== Glutathione S-Transferase (gst-12), Caenorhabditis elegans [Q93695] ==

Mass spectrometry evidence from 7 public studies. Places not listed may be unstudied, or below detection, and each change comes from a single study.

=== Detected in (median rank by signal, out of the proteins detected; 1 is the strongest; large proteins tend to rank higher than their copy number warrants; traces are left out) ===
larva [rank 1600 of 3300 (1 study)]
dauer larva [rank 1800 of 3100 (1 study)]
young adult [rank 2500 of 4900 (1 study)]
whole body [rank 2000 of 3100 (2 studies, 640 to 3400)]
whole animal [rank 4100 of 6000 (1 study)]

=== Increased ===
whole L1 larvae of Caenorhabditis elegans (wild type N2) | UV-B (60 mJ/cm2, 6 h) vs mock treatment | 1.5-fold (n=5)
1-day-old adult Caenorhabditis elegans wild-type worms | cisplatin (300 ug/ml, 6 h) vs untreated | 1.6-fold (n=4)